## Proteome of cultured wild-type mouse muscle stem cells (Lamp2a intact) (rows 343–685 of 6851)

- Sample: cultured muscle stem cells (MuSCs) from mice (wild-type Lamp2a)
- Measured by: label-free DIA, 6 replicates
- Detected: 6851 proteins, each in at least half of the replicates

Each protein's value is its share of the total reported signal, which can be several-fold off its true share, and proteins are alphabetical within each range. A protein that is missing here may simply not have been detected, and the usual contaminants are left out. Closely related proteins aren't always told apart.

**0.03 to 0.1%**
- Acly, ATP-citrate synthase
- Acot7, Cytosolic acyl coenzyme A thioester hydrolase
- Add1, Alpha-adducin
- Ahsa1, Activator of 90 kDa heat shock protein ATPase homolog 1
- Akr1b7/Akr1b8, Aldo-keto reductase family 1 member B7
- Akr1b8, Aldose reductase-related protein 2
- Aldh2, Aldehyde dehydrogenase, mitochondrial
- Anp32a, Acidic leucine-rich nuclear phosphoprotein 32 family member A
- Anp32e, Acidic leucine-rich nuclear phosphoprotein 32 family member E
- Aprt, Adenine phosphoribosyltransferase
- Arhgap22, Rho GTPase-activating protein 22
- Atic, Bifunctional purine biosynthesis protein ATIC
- Atp1a1, Sodium/potassium-transporting ATPase subunit alpha-1
- Atp2a1, Sarcoplasmic/endoplasmic reticulum calcium ATPase 1
- Atp5mg, ATP synthase F(0) complex subunit g, mitochondrial
- Bag3, BAG family molecular chaperone regulator 3
- Ca3, Carbonic anhydrase 3
- Capn2, Calpain-2 catalytic subunit
- Caprin1, Caprin-1
- Capza2, F-actin-capping protein subunit alpha-2
- Cast, Calpastatin
- Cbx3, Chromobox protein homolog 3
- Cct2, T-complex protein 1 subunit beta
- Cct4, T-complex protein 1 subunit delta
- Cct5, T-complex protein 1 subunit epsilon
- Cfl2, Cofilin-2
- Cnbp, CCHC-type zinc finger nucleic acid binding protein
- Copa, Coatomer subunit alpha
- Cryab, Alpha-crystallin B chain
- Cse1l, Exportin-2
- Cyb5r3, NADH-cytochrome b5 reductase 3
- Ddost, Dolichyl-diphosphooligosaccharide--protein glycosyltransferase 48 kDa subunit
- Ddx21, Nucleolar RNA helicase 2
- Ddx3y/Ddx3x, ATP-dependent RNA helicase DDX3Y
- Ddx6, Probable ATP-dependent RNA helicase DDX6
- Dhx9, ATP-dependent RNA helicase A
- Dnaja2, DnaJ homolog subfamily A member 2
- Ebna1bp2, Probable rRNA-processing protein EBP2
- Echs1, Enoyl-CoA hydratase, mitochondrial
- Eef1d, Elongation factor 1-delta
- Eif2s1, Eukaryotic translation initiation factor 2 subunit 1
- Eif2s3x/Eif2s3y, Eukaryotic translation initiation factor 2 subunit 3, X-linked
- Eif3a, Eukaryotic translation initiation factor 3 subunit A
- Eif3c, Eukaryotic translation initiation factor 3 subunit C
- Eif3g, Eukaryotic translation initiation factor 3 subunit G
- Eif4b, Eukaryotic translation initiation factor 4B
- Eif4g1, Eukaryotic translation initiation factor 4 gamma 1
- Eif4h, Eukaryotic translation initiation factor 4H
- Elavl1, ELAV-like protein 1
- Enah, Protein enabled homolog
- Etf1, Eukaryotic peptide chain release factor subunit 1
- Fen1, Flap endonuclease 1
- Fkbp10, Peptidyl-prolyl cis-trans isomerase FKBP10
- Fkbp3, Peptidyl-prolyl cis-trans isomerase FKBP3
- Fkbp4, Peptidyl-prolyl cis-trans isomerase FKBP4
- Fkbp9, Peptidyl-prolyl cis-trans isomerase FKBP9
- G3bp1, Ras GTPase-activating protein-binding protein 1
- Gar1, H/ACA ribonucleoprotein complex subunit 1
- Gclm, Glutamate--cysteine ligase regulatory subunit
- Glrx3, Glutaredoxin-3
- Gmps, GMP synthase [glutamine-hydrolyzing]
- Gsn, Gelsolin
- Hnrnph1/Hnrnph2, Heterogeneous nuclear ribonucleoprotein H
- Hyou1, Hypoxia up-regulated protein 1
- Igf2bp2, Insulin-like growth factor 2 mRNA-binding protein 2
- Ilf2, Interleukin enhancer-binding factor 2
- Ilf3, Interleukin enhancer-binding factor 3
- Iqgap1, Ras GTPase-activating-like protein IQGAP1
- Khsrp, Far upstream element-binding protein 2
- Lyar, Cell growth-regulating nucleolar protein
- Magoh/Magohb, Protein mago nashi homolog
- Map4, Microtubule-associated protein 4
- Marcks, Myristoylated alanine-rich C-kinase substrate
- Mcm3, DNA replication licensing factor MCM3
- Mtap, S-methyl-5'-thioadenosine phosphorylase
- Mtco2, Cytochrome c oxidase subunit 2
- Mthfd1, C-1-tetrahydrofolate synthase, cytoplasmic
- Mybbp1a, Myb-binding protein 1A
- Myh4, Myosin-4
- Myl11, Myosin regulatory light chain 11
- Myl4, Myosin light chain 4
- Myl6, Myosin light polypeptide 6
- Nars1, Asparagine--tRNA ligase, cytoplasmic
- Ndufv1, NADH dehydrogenase [ubiquinone] flavoprotein 1, mitochondrial
- Nedd4, E3 ubiquitin-protein ligase NEDD4
- Nexn, Nexilin
- Niban2, Protein Niban 2
- Nolc1, Nucleolar and coiled-body phosphoprotein 1
- Nop56, Nucleolar protein 56
- Npepps, Puromycin-sensitive aminopeptidase
- Nploc4, Nuclear protein localization protein 4 homolog
- Nsun2, RNA cytosine C(5)-methyltransferase NSUN2
- Nup155, Nuclear pore complex protein Nup155
- Ola1, Obg-like ATPase 1
- Paics, Bifunctional phosphoribosylaminoimidazole carboxylase/phosphoribosylaminoimidazole succinocarboxamide synthetase
- Pdap1, 28 kDa heat- and acid-stable phosphoprotein
- Pdia4, Protein disulfide-isomerase A4
- Pgd, 6-phosphogluconate dehydrogenase, decarboxylating
- Pls3, Plastin-3
- Ppp2r1a, Serine/threonine-protein phosphatase 2A 65 kDa regulatory subunit A alpha isoform
- Prdx5, Peroxiredoxin-5, mitochondrial
- Prkcsh, Glucosidase 2 subunit beta
- Prpf19, Pre-mRNA-processing factor 19
- Prpf8, Pre-mRNA-processing-splicing factor 8
- Psat1, Phosphoserine aminotransferase
- Psma5, Proteasome subunit alpha type-5
- Psma6, Proteasome subunit alpha type-6
- Psma7, Proteasome subunit alpha type-7
- Psmc3, 26S proteasome regulatory subunit 6A
- Ptbp2, Polypyrimidine tract-binding protein 2
- Rac1, Ras-related C3 botulinum toxin substrate 1
- Rad23b, UV excision repair protein RAD23 homolog B
- Rars1, Arginine--tRNA ligase, cytoplasmic
- Rbmxl1/Rbmx, RNA binding motif protein, X-linked-like-1
- Rcc1, Regulator of chromosome condensation
- Rnps1, RNA-binding protein with serine-rich domain 1
- Rpl39, Large ribosomal subunit protein eL39
- Rps27/Rps27l, Small ribosomal subunit protein eS27
- Rrp8, Ribosomal RNA-processing protein 8
- S100a10, Protein S100-A10
- S100a11, Protein S100-A11
- Septin9, Septin-9
- Serpinh1, Serpin H1
- Sf1, Splicing factor 1
- Shmt2, Serine hydroxymethyltransferase, mitochondrial
- Smc4, Structural maintenance of chromosomes protein 4
- Snrpd2, Small nuclear ribonucleoprotein Sm D2
- Srl, Sarcalumenin
- Ssr1, Translocon-associated protein subunit alpha
- Supt16h, FACT complex subunit SPT16
- Tagln3/Tagln2, Transgelin-3
- Taldo1, Transaldolase
- Tcp1, T-complex protein 1 subunit alpha
- Top1, DNA topoisomerase 1
- Tpm2, Tropomyosin beta chain
- Trim72, Tripartite motif-containing protein 72
- Ttn, Titin
- Tufm, Elongation factor Tu, mitochondrial
- Txnrd1, Thioredoxin reductase 1, cytoplasmic
- U2af2, Splicing factor U2AF 65 kDa subunit
- Ugdh, UDP-glucose 6-dehydrogenase
- Vars1, Valine--tRNA ligase
- Vdac3, Non-selective voltage-gated ion channel VDAC3
- Wiz, Protein Wiz
- Ywhag, 14-3-3 protein gamma

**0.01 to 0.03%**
- Aacs, Acetoacetyl-CoA synthetase
- Aars1, Alanine--tRNA ligase, cytoplasmic
- Acadl, Long-chain specific acyl-CoA dehydrogenase, mitochondrial
- Actr1a, Alpha-centractin
- Actr2, Actin-related protein 2
- Actr3, Actin-related protein 3
- Alyref, THO complex subunit 4
- Anxa4, Annexin A4
- Ap1m1, AP-1 complex subunit mu-1
- Ap2a1, AP-2 complex subunit alpha-1
- Arcn1, Coatomer subunit delta
- Arf5, ADP-ribosylation factor 5
- Arhgap18, Rho GTPase-activating protein 18
- Arhgef2, Rho guanine nucleotide exchange factor 2
- Arpc2, Actin-related protein 2/3 complex subunit 2
- Arpc4, Actin-related protein 2/3 complex subunit 4
- Atp1a2/Atp1a1, Sodium/potassium-transporting ATPase subunit alpha-2
- Atp2a2, Sarcoplasmic/endoplasmic reticulum calcium ATPase 2
- Atp5f1c, ATP synthase F(1) complex subunit gamma, mitochondrial
- Atp5f1d, ATP synthase F(1) complex subunit delta, mitochondrial
- Atp5if1, ATPase inhibitor, mitochondrial
- Banf1, Barrier-to-autointegration factor
- Blvrb, Flavin reductase (NADPH)
- Btf3, Transcription factor BTF3
- Cacybp, Calcyclin-binding protein
- Cand2, Cullin-associated NEDD8-dissociated protein 2
- Cap1, Adenylyl cyclase-associated protein 1
- Capg, Macrophage-capping protein
- Capns1, Calpain small subunit 1
- Capza1, F-actin-capping protein subunit alpha-1
- Casp3, Caspase-3
- Cavin1, Caveolae-associated protein 1
- Cbx5, Chromobox protein homolog 5
- Ccar2, Cell cycle and apoptosis regulator protein 2
- Cdh2, Cadherin-2
- Cdk1, Cyclin-dependent kinase 1
- Cdv3, Protein CDV3
- Celf2, CUGBP Elav-like family member 2
- Ckap4, Cytoskeleton-associated protein 4
- Ckb, Creatine kinase B-type
- Clic4, Chloride intracellular channel protein 4
- Cnn2, Calponin-2
- Colgalt1, Procollagen galactosyltransferase 1
- Copb1, Coatomer subunit beta
- Cox4i1, Cytochrome c oxidase subunit 4 isoform 1, mitochondrial
- Cpsf1, Cleavage and polyadenylation specificity factor subunit 1
- Crmp1/Dpysl3, Dihydropyrimidinase-related protein 1
- Ctps1, CTP synthase 1
- Ctsb, Cathepsin B
- Cycs, Cytochrome c, somatic
- Ddt, D-dopachrome decarboxylase
- Ddx1, ATP-dependent RNA helicase DDX1
- Dlat, Dihydrolipoyllysine-residue acetyltransferase component of pyruvate dehydrogenase complex, mitochondrial
- Dnpep, Aspartyl aminopeptidase
- Dpysl2, Dihydropyrimidinase-related protein 2
- Ehd4, EH domain-containing protein 4
- Eif1a/Eif1ax, Eukaryotic translation initiation factor 1A
- Eif3b, Eukaryotic translation initiation factor 3 subunit B
- Eif3d, Eukaryotic translation initiation factor 3 subunit D
- Eif3h, Eukaryotic translation initiation factor 3 subunit H
- Eif4a2, Eukaryotic initiation factor 4A-II
- Eif4a3, Eukaryotic initiation factor 4A-III
- Eif4g2, Eukaryotic translation initiation factor 4 gamma 2
- Eif5b, Eukaryotic translation initiation factor 5B
- Emd, Emerin
- Eprs1, Bifunctional glutamate/proline--tRNA ligase
- Etfa, Electron transfer flavoprotein subunit alpha, mitochondrial
- Fasn, Fatty acid synthase
- Fkbp2, Peptidyl-prolyl cis-trans isomerase FKBP2
- Fxr1, RNA-binding protein FXR1
- Glud1, Glutamate dehydrogenase 1, mitochondrial
- Got1, Aspartate aminotransferase, cytoplasmic
- Gspt1, Eukaryotic peptide chain release factor GTP-binding subunit ERF3A
- Gstm1, Glutathione S-transferase Mu 1
- Gys1, Glycogen [starch] synthase, muscle
- H1-0, Histone H1.0
- Hdlbp, Vigilin
- Hmga2, High mobility group protein HMGI-C
- Hnrnph2, Heterogeneous nuclear ribonucleoprotein H2
- Hp1bp3, Heterochromatin protein 1-binding protein 3
- Hspg2, Basement membrane-specific heparan sulfate proteoglycan core protein
- Hsph1, Heat shock protein 105 kDa
- Ide, Insulin-degrading enzyme
- Idh3a, Isocitrate dehydrogenase [NAD] subunit alpha, mitochondrial
- Immt, MICOS complex subunit Mic60
- Ipo7, Importin-7
- Itgb4, Integrin beta-4
- Jpt1, Jupiter microtubule associated homolog 1
- Kif5b, Kinesin-1 heavy chain
- Kpna2, Importin subunit alpha-1
- Lars1, Leucine--tRNA ligase, cytoplasmic
- Lgals3, Galectin-3
- Lmnb1, Lamin-B1
- Macroh2a1, Core histone macro-H2A.1
- Mat2a, S-adenosylmethionine synthase isoform type-2
- Mat2b, Methionine adenosyltransferase 2 subunit beta
- Mcm2, DNA replication licensing factor MCM2
- Mcm5, DNA replication licensing factor MCM5
- Mcm6, DNA replication licensing factor MCM6
- Mcm7, DNA replication licensing factor MCM7
- Me1, NADP-dependent malic enzyme
- Mest, Mesoderm-specific transcript protein
- Mogs, Mannosyl-oligosaccharide glucosidase
- Mtdh, Protein LYRIC
- Myef2, Myelin expression factor 2
- Myl1, Myosin light chain 1/3, skeletal muscle isoform
- Nans, N-acetylneuraminate-9-phosphate synthase
- Napa, Alpha-soluble NSF attachment protein
- Nasp, Nuclear autoantigenic sperm protein
- Naxe, NAD(P)H-hydrate epimerase
- Ncam1, Neural cell adhesion molecule 1
- Nln, Neurolysin, mitochondrial
- Nop58, Nucleolar protein 58
- Nsfl1c, NSFL1 cofactor p47
- Nucks1, Nuclear ubiquitous casein and cyclin-dependent kinase substrate 1
- Numa1, Nuclear mitotic apparatus protein 1
- Oat, Ornithine aminotransferase, mitochondrial
- Pafah1b2, Platelet-activating factor acetylhydrolase IB subunit alpha2
- Pak1, Serine/threonine-protein kinase PAK 1
- Pdcd11, Protein RRP5 homolog
- Pdcd6ip, Programmed cell death 6-interacting protein
- Pdha1, Pyruvate dehydrogenase E1 component subunit alpha, somatic form, mitochondrial
- Pgls, 6-phosphogluconolactonase
- Phb1, Prohibitin 1
- Phb2, Prohibitin-2
- Pls1/Pls3, Plastin-1
- Pola2, DNA polymerase alpha subunit B
- Ppa1, Inorganic pyrophosphatase
- Ppid, Peptidyl-prolyl cis-trans isomerase D
- Ppp1ca/Ppp1cb/Ppp1cc, Serine/threonine-protein phosphatase PP1-alpha catalytic subunit
- Ppp5c, Serine/threonine-protein phosphatase 5
- Pqbp1, Polyglutamine-binding protein 1
- Prps2/Prps1, Ribose-phosphate pyrophosphokinase 2
- Psma1, Proteasome subunit alpha type-1
- Psma2, Proteasome subunit alpha type-2
- Psma4, Proteasome subunit alpha type-4
- Psmb1, Proteasome subunit beta type-1
- Psmb2, Proteasome subunit beta type-2
- Psmb3, Proteasome subunit beta type-3
- Psmb7, Proteasome subunit beta type-7
- Psmc1, 26S proteasome regulatory subunit 4
- Psmc2, 26S proteasome regulatory subunit 7
- Psmc4, 26S proteasome regulatory subunit 6B
- Psmc5, 26S proteasome regulatory subunit 8
- Psmc6, 26S proteasome regulatory subunit 10B
- Psmd2, 26S proteasome non-ATPase regulatory subunit 2
- Psmd7, 26S proteasome non-ATPase regulatory subunit 7
- Puf60, Poly(U)-binding-splicing factor PUF60
- Purb, Transcriptional regulator protein Pur-beta
- Pygm, Glycogen phosphorylase, muscle form
- Rab1a, Ras-related protein Rab-1A
- Rab2a/Rab2b, Ras-related protein Rab-2A
- Raly, RNA-binding protein Raly
- Rbbp7, Histone-binding protein RBBP7
- Rcc2, Protein RCC2
- Rcn1, Reticulocalbin-1
- Rhoc/Rhoa, Rho-related GTP-binding protein RhoC
- Rnh1, Ribonuclease inhibitor
- Rpl37a, Large ribosomal subunit protein eL43
- Rpn1, Dolichyl-diphosphooligosaccharide--protein glycosyltransferase subunit 1
- Rpn2, Dolichyl-diphosphooligosaccharide--protein glycosyltransferase subunit 2
- Rrad, GTP-binding protein RAD
- Rsu1, Ras suppressor protein 1
- Rtn4, Reticulon-4
- Ruvbl1, RuvB-like 1
- Ruvbl2, RuvB-like 2
- Sarnp, SAP domain-containing ribonucleoprotein
- Septin2, Septin-2
- Septin7, Septin-7
- Serpinb1a, Leukocyte elastase inhibitor A
- Sf3a1, Splicing factor 3A subunit 1
- Shq1, Protein SHQ1 homolog
- Slc3a2, Amino acid transporter heavy chain SLC3A2
- Smyd2, N-lysine methyltransferase SMYD2
- Snrnp200, U5 small nuclear ribonucleoprotein 200 kDa helicase
- Sod1, Superoxide dismutase [Cu-Zn]
- Sptan1, Spectrin alpha chain, non-erythrocytic 1
- Sptbn1, Spectrin beta chain, non-erythrocytic 1
- Srrm2, Serine/arginine repetitive matrix protein 2
- Strap, Serine-threonine kinase receptor-associated protein
- Tfip11, Tuftelin-interacting protein 11
- Tmem109, Voltage-gated monoatomic cation channel TMEM109
- Tmem43, Transmembrane protein 43
- Tnnc2, Troponin C, skeletal muscle
- Tpm4, Tropomyosin alpha-4 chain
- Tppp3, Tubulin polymerization-promoting protein family member 3
- Tra2b, Transformer-2 protein homolog beta
- Trim32, E3 ubiquitin-protein ligase TRIM32
- Trim54, Tripartite motif-containing protein 54
- U2af1, Splicing factor U2AF 35 kDa subunit
- Ube2d3/Ube2d2, Ubiquitin-conjugating enzyme E2 D3
- Ube2k, Ubiquitin-conjugating enzyme E2 K
- Ube2m, NEDD8-conjugating enzyme Ubc12
- Ufd1, Ubiquitin recognition factor in ER-associated degradation protein 1
- Usp16, Ubiquitin carboxyl-terminal hydrolase 16
- Vapa, Vesicle-associated membrane protein-associated protein A
- Vdac1, Non-selective voltage-gated ion channel VDAC1
- Ywhab, 14-3-3 protein beta/alpha